**Headspace volatiles of Curcuma heyneana rhizome from Indonesia**

Curcuma heyneana, temu giring, is a Javanese turmeric relative whose rhizome is used as a spice and a cosmetic. Thinly sliced rhizome was heated in a headspace vial. The released volatile compounds were trapped by solid-phase microextraction and identified by gas chromatography–mass spectrometry.

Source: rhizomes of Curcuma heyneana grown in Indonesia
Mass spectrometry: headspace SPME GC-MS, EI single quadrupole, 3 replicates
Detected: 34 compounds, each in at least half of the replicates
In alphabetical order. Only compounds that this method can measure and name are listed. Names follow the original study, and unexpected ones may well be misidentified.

| Name | Seen in |
| --- | --- |
| 2-Decanol | 2/3 |
| 2-Decanone | 2/3 |
| 2-Heptanol | 3/3 |
| 2-Nonanone | 3/3 |
| 2-Octanol | 3/3 |
| 2-Tridecanol | 3/3 |
| 4a,8-Dimethyl-2-(prop-1-en-2-yl)-1,2,3,4,4a,5,6,7-octahydronaphthalene | 3/3 |
| Alloaromadendrene | 2/3 |
| alpha-Campholenal | 2/3 |
| alpha-Cubebene | 3/3 |
| alpha-Phellandrene | 2/3 |
| alpha-Pinene | 3/3 |
| alpha-Terpineol | 3/3 |
| Azulene, 1,2,3,5,6,7,8,8a-octahydro-1,4-dimethyl-7-(1-methylethenyl)- | 3/3 |
| beta-Myrcene | 3/3 |
| beta-Pinene | 3/3 |
| Borneol | 3/3 |
| Camphene | 3/3 |
| Camphor | 2/3 |
| Caryophyllene | 3/3 |
| Cyclohexane, 1-ethenyl-1-methyl-2,4-bis(1-methylethenyl)- | 2/3 |
| Eucalyptol | 3/3 |
| gamma-Elemene | 3/3 |
| gamma-Muurolene | 3/3 |
| Isoborneol | 3/3 |
| Isobornyl acetate | 3/3 |
| Isoledene | 2/3 |
| Limonene | 3/3 |
| Linalool | 3/3 |
| Naphthalene, 1,2,3,5,6,8a-hexahydro-4,7-dimethyl-1-(1-methylethyl)- | 3/3 |
| o-Cymene | 3/3 |
| Selina-3,7(11)-diene | 2/3 |
| Thujone | 3/3 |
| trans-p-Mentha-2,8-dienol | 3/3 |

Camphor-type monoterpenes are well represented, including camphor, borneol, isoborneol, isobornyl acetate and camphene, alongside eucalyptol and linalool. Aliphatic methyl ketones and 2-alkanols, such as 2-nonanone, 2-decanone, 2-heptanol and 2-tridecanol, form a second group. Many sesquiterpenes carry systematic names from library matching and are tentative.